Neurospora crassa NCU00847 7alpha-cephem-methoxylase P8 chain related protein

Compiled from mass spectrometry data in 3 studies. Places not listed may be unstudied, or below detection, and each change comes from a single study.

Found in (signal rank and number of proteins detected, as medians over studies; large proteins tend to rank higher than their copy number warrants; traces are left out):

conidia | no. 580 of 3600 (1 study)
mycelium | no. 960 of 3600 (1 study)
cultured cells | no. 1700 of 3200 (2 studies, 1300 to 2100)